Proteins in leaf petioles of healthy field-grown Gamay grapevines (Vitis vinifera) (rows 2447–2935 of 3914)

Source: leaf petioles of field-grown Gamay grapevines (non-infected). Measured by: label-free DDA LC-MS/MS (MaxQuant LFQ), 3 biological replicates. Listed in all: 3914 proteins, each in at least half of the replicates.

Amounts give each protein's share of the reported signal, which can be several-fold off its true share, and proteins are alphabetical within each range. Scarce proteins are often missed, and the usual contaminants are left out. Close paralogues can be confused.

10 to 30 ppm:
- 26N20_100, Ethanolamine-phosphate cytidylyltransferase
- 26N20_150, Hexosyltransferase
- A2SXS2, Uricase
- accD, Acetyl-coenzyme A carboxylase carboxyl transferase subunit beta, chloroplastic
- BOR1, Boron transporter
- CHIT1B, Basic endochitinase
- CTr8, Copper transporter
- F3'5'H, Flavonoid-3,5-hydroxylase
- G4XGW7, Isopentenyl diphosphate isomerase II(IPI2)
- grip32, Putative ripening-related protein
- grip55, Putative ripening-related bZIP protein
- K9K3P2, Phosphotransferase
- Oxc, 2-hydroxyacyl-CoA lyase
- petB, Cytochrome b6
- PFP-ALPHA, Pyrophosphate--fructose 6-phosphate 1-phosphotransferase subunit alpha
- Pi2, Putative inorganic phosphate transporter 1-7
- Q6YH15, 3-phosphoshikimate 1-carboxyvinyltransferase
- rpl23-A, Large ribosomal subunit protein uL23cz/uL23cy
- rps11, Small ribosomal subunit protein uS11c
- rps12-A, Small ribosomal subunit protein uS12cz/uS12cy
- rps4, Small ribosomal subunit protein uS4c
- SDH1, Shikimate dehydrogenase 1
- THI1-2, Thiamine thiazole synthase 2, chloroplastic
- Trxh5, Thioredoxin domain-containing protein
- VITISV_001775, methylcrotonoyl-CoA carboxylase
- VITISV_002973, Nucleoside phosphorylase domain-containing protein
- VITISV_005654, 4-hydroxy-3-methylbut-2-en-1-yl diphosphate synthase (ferredoxin), chloroplastic
- VITISV_006634, Uncharacterized protein
- VITISV_007276, Calcium-transporting ATPase
- VITISV_007511, HIT domain-containing protein
- VITISV_007800, Auxin efflux carrier component
- VITISV_010071, Nucleoid-associated protein
- VITISV_010307, (S)-ureidoglycine aminohydrolase
- VITISV_010558, Thaumatin-like protein
- VITISV_011720, Receptor-like serine/threonine-protein kinase
- VITISV_012719, inorganic diphosphatase
- VITISV_015341, Peroxisomal adenine nucleotide carrier 1
- VITISV_015453, RuvB-like helicase
- VITISV_015517, AAA+ ATPase domain-containing protein
- VITISV_016129, Uncharacterized protein
- VITISV_018915, Succinate dehydrogenase assembly factor 4, mitochondrial
- VITISV_019361, SMP-30/Gluconolactonase/LRE-like region domain-containing protein
- VITISV_021022, Uncharacterized protein
- VITISV_021069, DUF1421 domain-containing protein
- VITISV_021204, Transmembrane protein 214-A
- VITISV_022648, OCRE domain-containing protein
- VITISV_022918, Protein proton gradient regulation 5, chloroplastic
- VITISV_025477, Bifunctional inhibitor/plant lipid transfer protein/seed storage helical domain-containing protein
- VITISV_026311, RanBP2-type domain-containing protein
- VITISV_026572, G3BP-like protein
- VITISV_026771, Uncharacterized protein
- VITISV_027762, glycerophosphodiester phosphodiesterase
- VITISV_027797, Lactoylglutathione lyase
- VITISV_027891, GDP-fucose protein O-fucosyltransferase 2
- VITISV_030028, MHD domain-containing protein
- VITISV_030281, BURP domain-containing protein
- VITISV_030600, TPX2 C-terminal domain-containing protein
- VITISV_031633, Ycf54-like protein
- VITISV_033223, Stress-related protein
- VITISV_033269, Uncharacterized protein
- VITISV_033518, 4-hydroxyphenylpyruvate dioxygenase
- VITISV_034303, Pectinesterase
- VITISV_034316, Beta-hexosaminidase
- VITISV_034608, UBC core domain-containing protein
- VITISV_034615, PB1 domain-containing protein
- VITISV_034708, Peroxidase
- VITISV_038240, 3-ketoacyl-CoA synthase
- VITISV_039730, Transcription factor CBF/NF-Y/archaeal histone domain-containing protein
- VITISV_041203, V-type proton ATPase subunit S1/VOA1 transmembrane domain-containing protein
- VITISV_042367, Peptide-methionine (R)-S-oxide reductase
- VITISV_042800, Annexin
- VITISV_044041, coproporphyrinogen oxidase
- VIT_00s0181g00180, Chlorophyll a-b binding protein, chloroplastic
- VIT_00s0220g00130, Enoyl reductase (ER) domain-containing protein
- VIT_00s0225g00050, Protein DETOXIFICATION
- VIT_00s0238g00020, Uncharacterized protein
- VIT_00s0252g00030, Protein fatty acid export 1, chloroplastic
- VIT_00s0270g00130, Cysteine-rich receptor-like protein kinase 2
- VIT_00s0370g00060, AB hydrolase-1 domain-containing protein
- VIT_00s0373g00040, malate dehydrogenase
- VIT_00s0567g00060, Patatin
- VIT_00s0586g00020, Trafficking protein particle complex subunit 13
- VIT_00s0657g00010, Branched-chain amino acid aminotransferase
- VIT_00s0734g00030, Uncharacterized protein
- VIT_00s0868g00010, Glabrous enhancer-binding protein-like DBD domain-containing protein
- VIT_00s0912g00010, Uncharacterized protein
- VIT_00s1322g00010, Tubulin/FtsZ 2-layer sandwich domain-containing protein
- VIT_00s1569g00010, Uncharacterized protein
- VIT_00s2249g00010, GLABRA2 expression modulator
- VIT_01s0010g01810, Uncharacterized protein
- VIT_01s0010g02280, Protein HHL1, chloroplastic
- VIT_01s0010g02370, Signal recognition particle subunit SRP72
- VIT_01s0010g03310, Nucleoporin Nup54 alpha-helical domain-containing protein
- VIT_01s0010g03370, 60S ribosomal protein L17-2
- VIT_01s0010g03600, REF/SRPP-like protein
- VIT_01s0011g00160, UDP-arabinopyranose mutase
- VIT_01s0011g00750, Beta-glucosidase 40
- VIT_01s0011g00820, Remorin C-terminal domain-containing protein
- VIT_01s0011g00840, Uncharacterized protein
- VIT_01s0011g01370, Thioredoxin domain-containing protein
- VIT_01s0011g01420, UDP-N-acetylglucosamine diphosphorylase 1
- VIT_01s0011g01460, MGS-like domain-containing protein
- VIT_01s0011g01490, Protein kinase domain-containing protein
- VIT_01s0011g02090, 60S ribosomal protein L44
- VIT_01s0011g02740, phosphoenolpyruvate carboxylase
- VIT_01s0011g03380, Dihydrolipoamide acetyltransferase component of pyruvate dehydrogenase complex
- VIT_01s0011g04050, Cytidyltransferase-like domain-containing protein
- VIT_01s0011g04160, Phosphatidic acid phosphatase type 2/haloperoxidase domain-containing protein
- VIT_01s0011g05630, UBC core domain-containing protein
- VIT_01s0011g05650, Fe2OG dioxygenase domain-containing protein
- VIT_01s0011g05790, Microtubule-associated protein 70-2
- VIT_01s0011g06600, Glutamate decarboxylase
- VIT_01s0026g01720, Single-stranded DNA-binding protein WHY1, chloroplastic
- VIT_01s0026g02070, Peptidyl-prolyl cis-trans isomerase
- VIT_01s0127g00260, ATP citrate synthase
- VIT_01s0127g00390, endo-polygalacturonase
- VIT_01s0137g00180, Very-long-chain 3-oxoacyl-CoA reductase 1
- VIT_01s0150g00100, Ubiquitin thioesterase
- VIT_01s0150g00520, 60S ribosomal protein L21-1
- VIT_01s0244g00030, Acyl carrier protein
- VIT_02s0012g00750, Haloacid dehalogenase-like hydrolase domain-containing protein Sgpp
- VIT_02s0012g02660, PCI domain-containing protein
- VIT_02s0025g00280, Histidine kinase/HSP90-like ATPase domain-containing protein
- VIT_02s0025g00310, Plectin/eS10 N-terminal domain-containing protein
- VIT_02s0025g01750, Cellulose synthase-like protein G3
- VIT_02s0025g02430, HpcH/HpaI aldolase/citrate lyase domain-containing protein
- VIT_02s0025g02440, Uncharacterized protein
- VIT_02s0025g02990, Mitochondrial import inner membrane translocase subunit
- VIT_02s0025g04210, UDP-glucose 4-epimerase
- VIT_02s0025g04230, Thaumatin-like protein
- VIT_02s0025g05140, ATP-dependent Clp protease proteolytic subunit
- VIT_02s0033g01120, Methyltransferase
- VIT_02s0154g00090, Beta-fructofuranosidase
- VIT_02s0154g00140, beta-ketoacyl-[acyl-carrier-protein] synthase III
- VIT_02s0236g00130, non-specific serine/threonine protein kinase
- VIT_03s0038g00470, Subtilisin-like protease SBT3.6
- VIT_03s0038g00740, Epimerase family protein SDR39U1-like, chloroplastic
- VIT_03s0038g00880, Amidophosphoribosyltransferase
- VIT_03s0038g01810, FAM50A/XAP5 C-terminal domain-containing protein
- VIT_03s0038g02090, Phosphatidylinositol-specific phospholipase C X domain-containing protein
- VIT_03s0038g02670, Uncharacterized protein
- VIT_03s0038g03250, NmrA-like domain-containing protein
- VIT_03s0038g03610, Coiled-coil domain-containing protein
- VIT_03s0038g04750, UspA domain-containing protein
- VIT_03s0063g00680, Peptidase M16C associated domain-containing protein
- VIT_03s0063g00780, Alpha/beta hydrolase fold-3 domain-containing protein
- VIT_03s0063g01150, Fe2OG dioxygenase domain-containing protein
- VIT_03s0088g00890, Basic form of pathogenesis-related protein 1
- VIT_03s0091g01200, Serine carboxypeptidase-like 18
- VIT_03s0097g00590, Mitochondrial import receptor subunit TOM40-1
- VIT_04s0008g01170, AAA+ ATPase domain-containing protein
- VIT_04s0008g02280, DUF1350 domain-containing protein
- VIT_04s0008g02320, Coatomer subunit beta
- VIT_04s0008g03720, TOM1-like protein 9
- VIT_04s0008g03800, La protein 1
- VIT_04s0008g03900, Ribosomal protein L37
- VIT_04s0008g04410, Heat shock 70 kDa protein 17
- VIT_04s0008g05030, GTP-binding nuclear protein
- VIT_04s0008g05180, Uncharacterized protein
- VIT_04s0008g05810, NADP-dependent glyceraldehyde-3-phosphate dehydrogenase
- VIT_04s0008g05920, Golgi SNAP receptor complex member 1
- VIT_04s0008g05990, threonine synthase
- VIT_04s0008g06230, Ubiquitin-like domain-containing protein
- VIT_04s0008g06570, Chorismate mutase
- VIT_04s0008g06640, Transmembrane 9 superfamily member
- VIT_04s0023g00860, Ketoreductase domain-containing protein
- VIT_04s0023g01520, Uncharacterized protein
- VIT_04s0023g01970, Glucose-6-phosphate 1-epimerase
- VIT_04s0023g02690, Beta-galactosidase
- VIT_04s0023g02750, FG-GAP repeat-containing protein
- VIT_04s0023g03200, Peptide methionine sulfoxide reductase A5
- VIT_04s0023g03820, 3-dehydroquinate synthase, chloroplastic
- VIT_04s0044g00080, RRM domain-containing protein
- VIT_04s0044g00190, Enoyl reductase (ER) domain-containing protein
- VIT_04s0079g00800, DJ-1/PfpI domain-containing protein
- VIT_05s0020g01370, Uncharacterized protein
- VIT_05s0020g01400, C2 domain-containing protein
- VIT_05s0020g02610, CNNM transmembrane domain-containing protein
- VIT_05s0020g03440, Photosystem II D1 processing protein PSB27-H2, chloroplastic
- VIT_05s0020g03910, Cell wall hydroxyproline-rich glycoprotein
- VIT_05s0020g04130, NADP-dependent oxidoreductase domain-containing protein
- VIT_05s0020g04440, Uncharacterized protein
- VIT_05s0029g00010, DUF7794 domain-containing protein
- VIT_05s0029g01200, methionine--tRNA ligase
- VIT_05s0029g01370, UBA domain-containing protein
- VIT_05s0049g00180, Delta(3)-Delta(2)-enoyl-CoA isomerase
- VIT_05s0049g00470, Electron transfer flavoprotein subunit beta
- VIT_05s0049g00980, ADF-H domain-containing protein
- VIT_05s0049g01480, Large ribosomal subunit protein bL28c
- VIT_05s0051g00830, dihydroxy-acid dehydratase
- VIT_05s0062g00130, Protein transport protein SEC23
- VIT_05s0062g00220, Protein TIC 22-like, chloroplastic
- VIT_05s0062g00830, S1 motif domain-containing protein
- VIT_05s0062g00840, Ras-related protein RABA5e
- VIT_05s0062g01080, Eukaryotic translation initiation factor 3 subunit H
- VIT_05s0077g00030, Ammonium transporter
- VIT_05s0077g00790, Uncharacterized protein
- VIT_05s0077g01840, Ribosomal protein L19
- VIT_05s0077g01940, Acyl-CoA dehydrogenase IBR3
- VIT_05s0077g02040, Fumarylacetoacetase-like C-terminal domain-containing protein
- VIT_05s0077g02140, Uncharacterized protein
- VIT_05s0094g00220, chitinase
- VIT_05s0094g00490, Selenoprotein F
- VIT_05s0094g00550, Acyl-[acyl-carrier-protein] desaturase
- VIT_05s0094g00930, HotDog ACOT-type domain-containing protein
- VIT_05s0094g01480, 4-hydroxy-tetrahydrodipicolinate reductase
- VIT_05s0094g01630, Apyrase 2
- VIT_05s0102g01180, hydroxyacylglutathione hydrolase
- VIT_05s0124g00020, Isocitrate lyase
- VIT_05s0124g00390, Pyruvate carboxyltransferase domain-containing protein
- VIT_06s0004g00910, Bifunctional inhibitor/plant lipid transfer protein/seed storage helical domain-containing protein
- VIT_06s0004g02220, RRM domain-containing protein
- VIT_06s0004g02620, Phenylalanine ammonia-lyase
- VIT_06s0004g03000, glutaminase
- VIT_06s0004g03140, Isovaleryl-CoA dehydrogenase, mitochondrial
- VIT_06s0004g03360, Carbamoyl phosphate synthase arginine-specific large chain, chloroplastic
- VIT_06s0004g05550, Ras-related protein Rab11C
- VIT_06s0004g05770, SHSP domain-containing protein
- VIT_06s0004g06020, Alpha-1,4 glucan phosphorylase
- VIT_06s0004g06040, Major facilitator superfamily (MFS) profile domain-containing protein
- VIT_06s0004g06920, CBM20 domain-containing protein
- VIT_06s0004g07560, Small ribosomal subunit protein mS29
- VIT_06s0009g00900, Uncharacterized protein
- VIT_06s0061g00410, ABC transporter domain-containing protein
- VIT_06s0061g00520, Carboxypeptidase
- VIT_06s0061g00640, Salutaridine reductase
- VIT_06s0061g00670, Short-chain dehydrogenase/reductase
- VIT_06s0061g01040, Protein argonaute 5
- VIT_06s0080g00310, AB hydrolase-1 domain-containing protein
- VIT_06s0080g00560, N-carbamoylputrescine amidase
- VIT_06s0080g01050, Peptidyl-prolyl cis-trans isomerase G
- VIT_07s0005g00460, Complex 1 LYR protein domain-containing protein
- VIT_07s0005g00490, UDP-glucuronate decarboxylase
- VIT_07s0005g00890, Polygalacturonase
- VIT_07s0005g01100, Importin subunit alpha
- VIT_07s0005g01250, Transmembrane protein 205
- VIT_07s0005g01820, NIF system FeS cluster assembly NifU C-terminal domain-containing protein
- VIT_07s0005g02560, Glycoside hydrolase family 19 catalytic domain-containing protein
- VIT_07s0005g03380, Tim44-like domain-containing protein
- VIT_07s0005g03500, Mitochondrial inner membrane protease subunit 2
- VIT_07s0005g06110, Agglutinin domain-containing protein
- VIT_07s0031g00210, Polyadenylate-binding protein
- VIT_07s0031g01150, Peptidylprolyl isomerase
- VIT_07s0031g01540, 4-alpha-glucanotransferase
- VIT_07s0031g02500, Transcriptional coactivator p15 (PC4) C-terminal domain-containing protein
- VIT_07s0031g02900, Peptidase A1 domain-containing protein
- VIT_07s0031g03200, Ferrochelatase
- VIT_07s0104g01380, Membrane-anchored ubiquitin-fold protein
- VIT_07s0104g01410, OTU domain-containing protein
- VIT_07s0129g00180, Calcium-transporting ATPase
- VIT_07s0129g00310, Formamidase
- VIT_07s0129g00870, Putative receptor-like protein kinase
- VIT_07s0129g00930, Uncharacterized protein
- VIT_07s0130g00140, Thioesterase domain-containing protein
- VIT_07s0130g00420, Uncharacterized protein
- VIT_07s0141g00310, Phosphoribulokinase/uridine kinase domain-containing protein
- VIT_07s0141g00730, H15 domain-containing protein
- VIT_07s0151g00500, non-specific serine/threonine protein kinase
- VIT_07s0151g01060, Chalcone isomerase domain-containing protein
- VIT_07s0191g00060, 40S ribosomal protein S6
- VIT_07s0205g00110, starch synthase
- VIT_08s0007g03360, Probable cytosolic iron-sulfur protein assembly protein CIAO1 homolog
- VIT_08s0007g04750, Ras-related protein RABE1c
- VIT_08s0007g04870, Glycine-rich RNA-binding protein RZ1C
- VIT_08s0007g05420, CAP-Gly domain-containing protein
- VIT_08s0007g05600, Pyrroline-5-carboxylate reductase
- VIT_08s0007g06200, Rhodanese domain-containing protein
- VIT_08s0007g07520, Ketoreductase domain-containing protein
- VIT_08s0007g07570, CCR4-NOT transcription complex subunit 3
- VIT_08s0007g07600, Pyruvate kinase
- VIT_08s0007g08280, Remorin C-terminal domain-containing protein
- VIT_08s0007g08760, Thioredoxin reductase
- VIT_08s0032g00600, ubiquitinyl hydrolase 1
- VIT_08s0040g00520, Uncharacterized protein
- VIT_08s0040g01040, Carboxypeptidase
- VIT_08s0040g01280, UBA domain-containing protein
- VIT_08s0040g02340, Glycosyltransferases
- VIT_08s0058g00130, BAG family molecular chaperone regulator 4
- VIT_08s0058g00320, E1 ubiquitin-activating enzyme
- VIT_08s0058g00880, TOM1-like protein 6
- VIT_08s0058g01310, Elongation factor P
- VIT_08s0058g01330, DUF7356 domain-containing protein
- VIT_08s0058g01370, GOST seven transmembrane domain-containing protein
- VIT_08s0105g00300, Phosphoinositide phospholipase C
- VIT_08s0105g00490, Glutaredoxin domain-containing protein
- VIT_09s0002g00880, RRM domain-containing protein
- VIT_09s0002g01550, phospholipid:diacylglycerol acyltransferase
- VIT_09s0002g01650, Survival protein SurE-like phosphatase/nucleotidase domain-containing protein
- VIT_09s0002g01910, Myosin-17
- VIT_09s0002g02100, RNA helicase
- VIT_09s0002g03450, TauD/TfdA-like domain-containing protein
- VIT_09s0002g05790, Serine-threonine kinase receptor-associated protein
- VIT_09s0002g09050, Mitochondrial glycoprotein
- VIT_09s0018g01180, Uncharacterized protein
- VIT_09s0018g01400, Ubiquitin receptor RAD23
- VIT_09s0018g01600, Nudix hydrolase domain-containing protein
- VIT_09s0018g01700, Protein HEADING DATE REPRESSOR 1
- VIT_09s0070g00240, cinnamoyl-CoA reductase
- VIT_10s0003g00250, Alpha-1,4 glucan phosphorylase
- VIT_10s0003g00370, GB1/RHD3-type G domain-containing protein
- VIT_10s0003g00670, Apoptosis inhibitor 5-like protein API5
- VIT_10s0003g00880, Nudix hydrolase domain-containing protein
- VIT_10s0003g01060, Uncharacterized protein
- VIT_10s0003g01280, Protein light-dependent short hypocotyls 10
- VIT_10s0003g02060, Protein kinase domain-containing protein
- VIT_10s0003g02200, Protein FLX-like 1
- VIT_10s0003g02580, ABC transporter B family member 9
- VIT_10s0003g02590, SH3 domain-containing protein
- VIT_10s0003g02780, Methyltransferase type 11 domain-containing protein
- VIT_10s0003g03400, Uncharacterized protein
- VIT_10s0003g04390, ABC-type xenobiotic transporter
- VIT_10s0042g01220, protein-synthesizing GTPase
- VIT_10s0092g00170, Subtilisin-like protease SBT2.2
- VIT_10s0116g01610, L-ascorbate oxidase-like
- VIT_11s0016g01980, Uncharacterized protein
- VIT_11s0016g02350, Methyltransferase type 11 domain-containing protein
- VIT_11s0016g02450, serine O-acetyltransferase
- VIT_11s0016g02570, phospholipase A2
- VIT_11s0016g03530, DNA-directed RNA polymerases II and IV subunit 5A
- VIT_11s0016g03690, Uncharacterized protein
- VIT_11s0016g04070, FRIGIDA-like protein
- VIT_11s0016g04390, Uncharacterized protein
- VIT_11s0016g05260, DUF3119 family protein
- VIT_11s0016g05270, BSD2 cysteine rich domain-containing protein
- VIT_11s0016g05470, Nuclear pore complex protein NUP1
- VIT_11s0037g00800, Carboxypeptidase
- VIT_11s0052g00770, Serine carboxypeptidase-like 18
- VIT_11s0052g01600, Glycosyltransferase
- VIT_11s0065g00450, Uncharacterized protein
- VIT_11s0118g00230, Synaptotagmin-5
- VIT_12s0028g00630, persulfide dioxygenase
- VIT_12s0028g01100, NADP-dependent oxidoreductase domain-containing protein
- VIT_12s0028g01360, Uncharacterized protein
- VIT_12s0028g01750, LysM domain-containing protein
- VIT_12s0028g01840, Peroxidase
- VIT_12s0028g02000, Phospholipase A1
- VIT_12s0028g02660, Acyl-coenzyme A oxidase
- VIT_12s0028g03370, Tryptophan--tRNA ligase, cytoplasmic
- VIT_12s0034g01010, WIBG Mago-binding domain-containing protein
- VIT_12s0034g01180, Plastid lipid-associated protein/fibrillin conserved domain-containing protein
- VIT_12s0034g02440, Disease resistance RPP13-like protein 1
- VIT_12s0035g00760, ATP phosphoribosyltransferase
- VIT_12s0057g00010, Diacylglycerol kinase
- VIT_12s0057g00700, X8 domain-containing protein
- VIT_12s0057g00880, Transcription initiation factor TFIID subunit 15b
- VIT_12s0059g00130, PGG domain-containing protein
- VIT_12s0059g00610, NEDD8-activating enzyme E1 regulatory subunit
- VIT_12s0059g01050, Uncharacterized protein
- VIT_12s0059g01200, Plant UBX domain-containing protein 4
- VIT_12s0059g02470, Peroxisome biogenesis protein 22
- VIT_12s0134g00510, Cytochrome b6-f complex iron-sulfur subunit
- VIT_12s0142g00440, HVA22-like protein
- VIT_12s0142g00580, Endoplasmic reticulum-Golgi intermediate compartment protein 3
- VIT_13s0019g01900, Peptidylprolyl isomerase
- VIT_13s0019g02020, Thaumatin-like protein
- VIT_13s0064g01190, RRM domain-containing protein
- VIT_13s0064g01350, Clustered mitochondria protein homolog
- VIT_13s0067g00180, hydroxyacylglutathione hydrolase
- VIT_13s0067g01680, Peptide N-acetyl-beta-D-glucosaminyl asparaginase amidase A N-terminal domain-containing protein
- VIT_13s0067g01990, PX domain-containing protein
- VIT_13s0067g02210, Alpha-soluble NSF attachment protein
- VIT_13s0067g02360, Peroxidase
- VIT_13s0067g02910, Non-specific lipid-transfer protein
- VIT_13s0067g03110, Protein kinase domain-containing protein
- VIT_13s0067g03210, ABC1 atypical kinase-like domain-containing protein
- VIT_13s0067g03320, Uncharacterized protein
- VIT_13s0074g00230, Uncharacterized protein
- VIT_13s0084g00620, Peptidyl-prolyl cis-trans isomerase
- VIT_13s0084g00850, NAD(P)H dehydrogenase (quinone)
- VIT_13s0106g00790, Diphosphomevalonate decarboxylase
- VIT_13s0156g00320, C3H1-type domain-containing protein
- VIT_14s0006g00380, Nicastrin
- VIT_14s0006g01660, pyridoxal kinase
- VIT_14s0006g01990, W2 domain-containing protein
- VIT_14s0030g00700, Trafficking protein particle complex subunit 6B
- VIT_14s0060g00990, 3'-5' exonuclease domain-containing protein
- VIT_14s0060g01510, Importin subunit alpha
- VIT_14s0060g01630, Eukaryotic translation initiation factor 3 subunit A
- VIT_14s0060g01740, Folate receptor-like domain-containing protein
- VIT_14s0060g01780, Uncharacterized protein
- VIT_14s0066g00610, Titin-like
- VIT_14s0066g01130, UspA domain-containing protein
- VIT_14s0066g01790, Gibberellin-regulated protein 14
- VIT_14s0066g01890, SAM domain-containing protein
- VIT_14s0068g00150, Uncharacterized protein
- VIT_14s0068g00220, Eukaryotic translation initiation factor 3 subunit M
- VIT_14s0068g00850, Potassium transporter
- VIT_14s0068g00940, non-specific serine/threonine protein kinase
- VIT_14s0068g01940, Protein transport protein Sec61 subunit gamma
- VIT_14s0068g02160, 30S ribosomal protein S21, chloroplastic
- VIT_14s0081g00580, GPI-anchor transamidase
- VIT_14s0083g01100, UDP-arabinopyranose mutase
- VIT_14s0108g00440, Tubulin alpha chain
- VIT_14s0108g00580, PDZ domain-containing protein
- VIT_14s0128g00320, Amidase domain-containing protein
- VIT_14s0128g00400, Mitochondrial Rho GTPase
- VIT_14s0171g00220, Ribosome-recycling factor, chloroplastic
- VIT_15s0024g00700, Lysine--tRNA ligase
- VIT_15s0045g00310, cyclin-dependent kinase
- VIT_15s0045g00380, Non-specific phospholipase C3
- VIT_15s0046g01500, Eukaryotic translation initiation factor 4C
- VIT_15s0046g02110, Late embryogenesis abundant protein Lea14-A
- VIT_15s0046g03200, RNA helicase
- VIT_15s0046g03350, Pre-mRNA cleavage factor Im 25 kDa subunit
- VIT_15s0046g03400, Uncharacterized protein
- VIT_15s0048g00520, Gnk2-homologous domain-containing protein
- VIT_15s0048g00750, 4-hydroxy-tetrahydrodipicolinate synthase
- VIT_15s0048g01100, ATPase ASNA1 homolog
- VIT_15s0048g01890, Peroxisomal membrane protein 11C
- VIT_15s0048g02560, RRM domain-containing protein
- VIT_15s0048g02580, Pyruvate dehydrogenase E1 component subunit alpha
- VIT_15s0048g02610, 60S acidic ribosomal protein P1
- VIT_16s0022g00450, Cell number regulator 6
- VIT_16s0039g00990, glutathione transferase
- VIT_16s0039g01910, Nucleoside phosphorylase domain-containing protein
- VIT_16s0050g00600, SLH domain-containing protein
- VIT_16s0050g01110, Polygalacturonase
- VIT_16s0098g01630, Importin N-terminal domain-containing protein
- VIT_16s0100g00370, valine--tRNA ligase
- VIT_16s0100g01210, SIS domain-containing protein
- VIT_16s0115g00080, 50S ribosomal protein L35
- VIT_17s0000g00460, V-type proton ATPase subunit C
- VIT_17s0000g00520, Dehydrogenase/reductase SDR family member FEY
- VIT_17s0000g00610, E2 ubiquitin-conjugating enzyme
- VIT_17s0000g00870, D-cysteine desulfhydrase
- VIT_17s0000g01150, J domain-containing protein
- VIT_17s0000g01270, Ubiquitin-like 1-activating enzyme E1A
- VIT_17s0000g01400, Purple acid phosphatase
- VIT_17s0000g02210, TPR repeat-containing thioredoxin TDX
- VIT_17s0000g02240, Ubiquitin-like domain-containing protein
- VIT_17s0000g03870, Phosphatase PP2A regulatory subunit A/Splicing factor 3B subunit 1-like HEAT repeat domain-containing protein
- VIT_17s0000g03970, Protein CASP
- VIT_17s0000g04890, D-aminoacyl-tRNA deacylase
- VIT_17s0000g05350, Cupin type-1 domain-containing protein
- VIT_17s0000g05650, DUF1118 domain-containing protein
- VIT_17s0000g05800, Aldehyde dehydrogenase domain-containing protein
- VIT_17s0000g07650, aminobutyraldehyde dehydrogenase
- VIT_17s0000g07960, E2 ubiquitin-conjugating enzyme
- VIT_17s0000g07990, Uncharacterized protein
- VIT_17s0000g08390, 1-deoxy-D-xylulose-5-phosphate reductoisomerase
- VIT_17s0000g08630, Complex I assembly factor TIMMDC1, mitochondrial
- VIT_17s0000g08640, Wall-associated receptor kinase C-terminal domain-containing protein
- VIT_17s0000g08670, Glutaredoxin domain-containing protein
- VIT_17s0000g09230, Plant intracellular Ras-group-related LRR protein 9
- VIT_17s0053g00140, dolichyl-diphosphooligosaccharide--protein glycotransferase
- VIT_18s0001g00060, 1,4-alpha-glucan branching enzyme
- VIT_18s0001g00090, Uncharacterized protein
- VIT_18s0001g00820, Thioredoxin domain-containing protein
- VIT_18s0001g02250, Ras-related protein Rab7
- VIT_18s0001g02550, Delta-aminolevulinic acid dehydratase
- VIT_18s0001g05160, Fibronectin type III-like domain-containing protein
- VIT_18s0001g05770, Protein phosphatase methylesterase 1
- VIT_18s0001g06140, Protein EXORDIUM
- VIT_18s0001g06610, Uncharacterized protein
- VIT_18s0001g07230, Protein CutA, chloroplastic
- VIT_18s0001g09570, NADP-dependent oxidoreductase domain-containing protein
- VIT_18s0001g10520, Non-specific lipid-transfer protein-like 1
- VIT_18s0001g11140, Peptidase S9 prolyl oligopeptidase catalytic domain-containing protein
- VIT_18s0001g12000, Geranylgeranyl pyrophosphate synthase, chloroplastic
- VIT_18s0001g12340, Uncharacterized protein
- VIT_18s0001g12500, Chloroplast thylakoid membrane
- VIT_18s0001g13870, DUF4005 domain-containing protein
- VIT_18s0001g14010, sulfate adenylyltransferase
- VIT_18s0001g14310, Naringenin,2-oxoglutarate 3-dioxygenase
- VIT_18s0001g15410, alcohol dehydrogenase
- VIT_18s0041g00390, Cysteine proteinase inhibitor
- VIT_18s0041g01280, adenylate kinase
- VIT_18s0041g02220, Uncharacterized protein
- VIT_18s0072g00310, RRM domain-containing protein
- VIT_18s0075g00210, Thioredoxin domain-containing protein
- VIT_18s0089g00350, dynamin GTPase
- VIT_18s0089g01210, (S)-ureidoglycine aminohydrolase cupin domain-containing protein
- VIT_18s0122g01190, Uncharacterized protein
- VIT_18s0166g00300, Histidinol dehydrogenase, chloroplastic
- VIT_19s0014g00090, X8 domain-containing protein
- VIT_19s0014g00170, Peptide-methionine (R)-S-oxide reductase
- VIT_19s0014g00290, UDP-glucose 4,6-dehydratase
- VIT_19s0014g01390, phosphoenolpyruvate carboxylase
- VIT_19s0014g01550, MORF/ORRM1/DAG-like MORF domain-containing protein
- VIT_19s0014g04630, non-specific serine/threonine protein kinase
- VIT_19s0014g04710, MORF/ORRM1/DAG-like MORF domain-containing protein
- VIT_19s0015g00180, Isopentenyl-diphosphate delta-isomerase
- VIT_19s0015g01950, COP9 signalosome complex subunit 6
- VIT_19s0085g00850, ALA-interacting subunit
- VIT_19s0085g01090, Uncharacterized protein
- VIT_19s0090g00900, DOMON domain-containing protein
- VIT_19s0090g01130, EH domain-containing protein 1
- VIT_19s0135g00100, 60S ribosomal protein L18a
- VIT_19s0177g00310, Tryptophan synthase